## Gallus gallus H9L332 (Uncharacterized protein)

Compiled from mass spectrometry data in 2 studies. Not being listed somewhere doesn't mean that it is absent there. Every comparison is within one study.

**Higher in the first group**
* day 6 vs day 1 of chondrogenic culture, in chondrogenic micromass cultures from chicken embryonic limb bud chondroprogenitor cells: 1.9x (n=3)

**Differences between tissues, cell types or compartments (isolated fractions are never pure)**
* migrasomes (collagen) vs cell body, in Gallus gallus embryo cells: 2.3x lower (n=3)
* migrasomes (trypsin) vs cell body, in Gallus gallus embryo cells: 2.8x lower (n=2)